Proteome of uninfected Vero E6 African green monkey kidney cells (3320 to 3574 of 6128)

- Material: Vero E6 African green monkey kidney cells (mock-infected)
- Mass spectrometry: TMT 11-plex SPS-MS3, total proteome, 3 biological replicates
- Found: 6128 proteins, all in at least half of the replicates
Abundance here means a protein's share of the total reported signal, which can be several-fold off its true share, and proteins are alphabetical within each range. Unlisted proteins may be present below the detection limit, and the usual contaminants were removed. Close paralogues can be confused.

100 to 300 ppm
CTP_transf_like domain-containing protein (A0A0D9R891); Uncharacterized protein (A0A0D9S1X2); ABRA C-terminal like (ABRACL); 1,2-dihydroxy-3-keto-5-methylthiopentene dioxygenase (ADI1); Apoptosis inducing factor mitochondria associated 2 (AIFM2); Anaphase promoting complex subunit 2 (ANAPC2); Activating signal cointegrator 1 complex subunit 1 (ASCC1); Ubiquitin-like protein ATG12 (ATG12); Bridging integrator 1 (BIN1); CDC42 effector protein 1 (CDC42EP1); CUGBP Elav-like family member 1 (CELF1); Cell migration inducing hyaluronidase 2 (CEMIP2); Chromodomain helicase DNA binding protein 1 (CHD1); Checkpoint kinase 1 (CHEK1); Cytidine monophosphate N-acetylneuraminic acid synthetase (CMAS); Component of oligomeric golgi complex 4 (COG4); CTD small phosphatase like 2 (CTDSPL2); CWC15 spliceosome associated protein homolog (CWC15).
Death associated protein kinase 1 (DAPK1); Dihydrolipoamide acetyltransferase component of pyruvate dehydrogenase complex (DBT); DExD-box helicase 50 (DDX50); Dyskerin pseudouridine synthase 1 (DKC1); Dedicator of cytokinesis 1 (DOCK1); ER membrane protein complex subunit 3 (EMC3); Exosome component 1 (EXOSC1); FERM, ARH/RhoGEF and pleckstrin domain protein 2 (FARP2); Fibronectin leucine rich transmembrane protein 3 (FLRT3); Ribosome-releasing factor 2, mitochondrial (GFM2); Golgi associated, gamma adaptin ear containing, ARF binding protein 1 (GGA1); Glutathione S-transferase mu 5 (GSTM5); Hyaluronan binding protein 2 (HABP2); Hydroxymethylbilane synthase (HMBS); Checkpoint protein (HUS1); IlvB acetolactate synthase like (ILVBL); Interferon regulatory factor 2 binding protein 1 (IRF2BP1); Laminin subunit beta 2 (LAMB2).
Leucine rich repeat containing 15 (LRRC15); Large 60S subunit nuclear export GTPase 1 (LSG1); Mitogen-activated protein kinase kinase kinase 1 (MAP3K1); MAP7 domain containing 1 (MAP7D1); Non-specific serine/threonine protein kinase (MARK1); Muskelin 1 (MKLN1); U3 small nucleolar ribonucleoprotein protein MPP10 (MPHOSPH10); Nucleus accumbens associated 1 (NACC1); Nuclear assembly factor 1 ribonucleoprotein (NAF1); Nuclear receptor coactivator 5 (NCOA5); Nicastrin (NCSTN); NADH:ubiquinone oxidoreductase complex assembly factor 2 (NDUFAF2); OTU domain containing 6B (OTUD6B); OTU deubiquitinase 7B (OTUD7B); Poly(A) polymerase gamma (PAPOLG); Procollagen-lysine,2-oxoglutarate 5-dioxygenase 3 (PLOD3); Proteolipid protein 2 (PLP2); RNA polymerase I subunit E (POLR1E).
PTPRF interacting protein alpha 1 (PPFIA1); Protein regulator of cytokinesis 1 (PRC1); Proteasome subunit beta (PSMB8); Purine rich element binding protein A (PURA); Pyrroline-5-carboxylate reductase (PYCR1); RAB6A, member RAS oncogene family (RAB6A); RalA binding protein 1 (RALBP1); RNA binding motif protein 10 (RBM10); RNA binding motif protein 5 (RBM5); Rabenosyn, RAB effector (RBSN); Mitochondrial Rho GTPase (RHOT2); Required for meiotic nuclear division 1 homolog (RMND1); Roundabout guidance receptor 2 (ROBO2); Anion exchange protein (SLC4A4); SWI/SNF related, matrix associated, actin dependent regulator of chromatin, subfamily e, member 1 (SMARCE1); Signal transducing adaptor molecule 2 (STAM2); Signal transducer and activator of transcription (STAT6); Stomatin like 2 (STOML2).
Striatin interacting protein 1 (STRIP1); Tubulin folding cofactor D (TBCD); Transforming growth factor beta regulator 4 (TBRG4); Translocase of inner mitochondrial membrane 8A (TIMM8A); Tripartite motif containing 24 (TRIM24); Translin associated factor X (TSNAX); Tetratricopeptide repeat domain 9C (TTC9C); Tubulin tyrosine ligase like 2 (TTLL2); Ubiquilin 3 (UBQLN3); Vesicle transport through interaction with t-SNAREs 1A (VTI1A); WW domain containing adaptor with coiled-coil (WAC); WASH complex subunit 3 (WASHC3); WD repeat domain 36 (WDR36); tRNA (guanine-N(7)-)-methyltransferase non-catalytic subunit WDR4 (WDR4); WD repeat domain 70 (WDR70).

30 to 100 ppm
Annexin (A0A0D9RI07); Rab5 GDP/GTP exchange factor (A0A0D9S0A4); Protein kinase domain-containing protein (A0A0D9S9G5); ATP synthase subunit (A0A0D9SB63); UDENN domain-containing protein (A0A0D9SDN3); Abhydrolase_2 domain-containing protein (A0A0D9SDU6); ATP binding cassette subfamily B member 7 (ABCB7); Acyl-CoA thioesterase 7 (ACOT7); AKT1 substrate 1 (AKT1S1); Succinate-semialdehyde dehydrogenase (ALDH5A1).
Alkaline phosphatase (ALPL); ADP ribosylation factor 5 (ARF5); ADP ribosylation factor interacting protein 2 (ARFIP2); Rho GTPase activating protein 35 (ARHGAP35); Armadillo repeat-containing protein 1 (ARMC1); ATP synthase F1 subunit delta (ATP5F1D); ATPase H+ transporting accessory protein 1 (ATP6AP1); BRISC and BRCA1 A complex member 2 (BABAM2); BCAR1 scaffold protein, Cas family member (BCAR1); 3-hydroxybutyrate dehydrogenase 2 (BDH2).
Biogenesis of lysosomal organelles complex 1 subunit 1 (BLOC1S1); BRF1 RNA polymerase III transcription initiation factor subunit (BRF1); Basigin (Ok blood group) (BSG); Chromosome 17 open reading frame 80 (C17orf80); Chromosome 1 open reading frame 50 (C1orf50); Caspase 6 (CASP6); Caspase 8 (CASP8); Coiled-coil domain containing 86 (CCDC86); CD99 molecule like 2 (CD99L2); Cell division cycle 23 (CDC23).
Cell division cycle associated 8 (CDCA8); Cyclin dependent kinase 16 (CDK16); CCR4-NOT transcription complex subunit 8 (CNOT8); Ubiquinone biosynthesis protein (COQ9); Carboxypeptidase Q (CPQ); Crooked neck pre-mRNA splicing factor 1 (CRNKL1); Cysteine and glycine rich protein 2 (CSRP2); Cullin 5 (CUL5); CWC25 spliceosome associated protein homolog (CWC25); C-X-C motif chemokine ligand 12 (CXCL12).
Cytochrome b5 type A (CYB5A); Death associated protein 3 (DAP3); Dehydrogenase/reductase 11 (DHRS11); DEAH-box helicase 37 (DHX37); DEAH-box helicase 40 (DHX40); Diablo IAP-binding mitochondrial protein (DIABLO); DnaJ heat shock protein family (Hsp40) member C11 (DNAJC11); DnaJ heat shock protein family (Hsp40) member C19 (DNAJC19); Dishevelled segment polarity protein 2 (DVL2); Dynein light chain Tctex-type 1 (DYNLT1).
Euchromatic histone lysine methyltransferase 1 (EHMT1); Euchromatic histone lysine methyltransferase 2 (EHMT2); Eukaryotic translation initiation factor 2 alpha kinase 2 (EIF2AK2); EARP complex and GARP complex interacting protein 1 (EIPR1); ER membrane protein complex subunit 2 (EMC2); ERCC excision repair 2, TFIIH core complex helicase subunit (ERCC2); Ess-2 splicing factor homolog (ESS2); Enhancer of zeste 2 polycomb repressive complex 2 subunit (EZH2); Fas apoptotic inhibitory molecule (FAIM); Family with sequence similarity 169 member A (FAM169A).
F-box protein 21 (FBXO21); Ferredoxin 1 (FDX1); FGFR1 oncogene partner (FGFR1OP); Filamin A interacting protein 1 like (FILIP1L); Folate receptor alpha (FOLR1); Forkhead box K1 (FOXK1); FERM domain containing 8 (FRMD8); Frizzled class receptor 1 (FZD1); GADD45G interacting protein 1 (GADD45GIP1); Growth hormone inducible transmembrane protein (GHITM).
GIT ArfGAP 2 (GIT2); Homer scaffold protein 1 (HOMER1); Isoamyl acetate hydrolyzing esterase 1 (putative) (IAH1); Importin 8 (IPO8); Lysine demethylase 6A (KDM6A); Kinesin family member 4B (KIF4B); Kinesin-like protein (KIFC1); Kinetochore localized astrin (SPAG5) binding protein (KNSTRN); Trans-L-3-hydroxyproline dehydratase (L3HYPDH); Laminin subunit alpha 4 (LAMA4).
LanC like 1 (LANCL1); Leucyl-tRNA synthetase 2, mitochondrial (LARS2); Galectin (LGALS3); Galectin (LGALSL); Leucine-rich repeat-containing protein 57 (LRRC57); U6 snRNA-associated Sm-like protein LSm8 (LSM8); Latent transforming growth factor beta binding protein 3 (LTBP3); Leucine zipper transcription factor like 1 (LZTFL1); Mesencephalic astrocyte derived neurotrophic factor (MANF); Mitogen-activated protein kinase kinase kinase kinase 3 (MAP4K3).
Mediator of RNA polymerase II transcription subunit 8 (MED8); Migration and invasion enhancer 1 (MIEN1); Adenylyltransferase and sulfurtransferase MOCS3 (MOCS3); Mitochondrial rRNA methyltransferase 3 (MRM3); NDC80 kinetochore complex component (NDC80); 60S ribosome subunit biogenesis protein NIP7 homolog (NIP7); Nephronectin (NPNT); Obscurin like 1 (OBSL1); Occludin (OCLN); Probable tRNA N6-adenosine threonylcarbamoyltransferase (OSGEP).
Rhomboid domain-containing protein (PARL); PATJ crumbs cell polarity complex component (PATJ); Polybromo 1 (PBRM1); Pterin-4 alpha-carbinolamine dehydratase 2 (PCBD2); Pericentriolar material 1 (PCM1); PDZ and LIM domain 1 (PDLIM1); Peroxisomal biogenesis factor 5 (PEX5); Phosphorylase kinase catalytic subunit gamma 2 (PHKG2); Phospholipid scramblase (PLSCR1); Polynucleotide kinase 3'-phosphatase (PNKP).
Protein O-fucosyltransferase 2 (POFUT2); DNA polymerase epsilon 4, accessory subunit (POLE4); PRA1 family protein (PRAF2); Pre-mRNA processing factor 4B (PRPF4B); Ribose-phosphate pyrophosphokinase 1 (PRPS1); PSMC3 interacting protein (PSMC3IP); Pseudouridine synthase 7 (PUS7); PWP1 homolog, endonuclein (PWP1); RAB23, member RAS oncogene family (RAB23); RAB8B, member RAS oncogene family (RAB8B).
RAS p21 protein activator 2 (RASA2); RB1 inducible coiled-coil 1 (RB1CC1); RB binding protein 5, histone lysine methyltransferase complex subunit (RBBP5); RNA binding motif protein 3 (RBM3); RecQ like helicase (RECQL); ATP-dependent DNA helicase (RECQL5); Receptor expression-enhancing protein (REEP3); Ras homolog family member C (RHOC); Regulator of MON1-CCZ1 (RMC1); Ribosomal protein S6 kinase (RPS6KB1).
Ribonucleotide reductase regulatory TP53 inducible subunit M2B (RRM2B); Stearoyl-CoA desaturase (SCD); Secernin 3 (SCRN3); SET domain containing 1A, histone lysine methyltransferase (SETD1A); Sidoreflexin (SFXN1); SHANK associated RH domain interactor (SHARPIN); SHC binding and spindle associated 1 (SHCBP1); Shroom family member 2 (SHROOM2); SKA2 domain-containing protein (SKA2); Anion exchange protein (SLC4A8).
Mothers against decapentaplegic homolog (SMAD2); Small nuclear ribonucleoprotein polypeptide B2 (SNRPB2); Sorting nexin 17 (SNX17); Sperm associated antigen 5 (SPAG5); Spermatogenesis associated serine rich 2 (SPATS2); SLIT-ROBO Rho GTPase-activating protein 2 (SRGAP2); Signal transducer and activator of transcription (STAT3); Syntaxin 3 (STX3); Synergin gamma (SYNRG); Tubulin folding cofactor B (TBCB).
Tudor domain containing 7 (TDRD7); Trimethylguanosine synthase 1 (TGS1); Transmembrane protein 177 (TMEM177); TRAF3 interacting protein 1 (TRAF3IP1); Tripartite motif containing 4 (TRIM4); TRIO and F-actin binding protein (TRIOBP); Tetratricopeptide repeat domain 26 (TTC26); Ubiquitin conjugating enzyme E2 G1 (UBE2G1); Ubiquitin like with PHD and ring finger domains 2 (UHRF2); Unconventional SNARE in the ER 1 (USE1).
Vesicle associated membrane protein 5 (VAMP5); Valyl-tRNA synthetase 2, mitochondrial (VARS2); Vacuolar protein sorting 25 homolog (VPS25); Ribosome biogenesis protein WDR12 (WDR12); WD repeat domain phosphoinositide-interacting protein 4 (WDR45); WD repeat domain 6 (WDR6); Zinc finger CCCH-type containing 7A (ZC3H7A); Zinc finger CCHC-type containing 8 (ZCCHC8).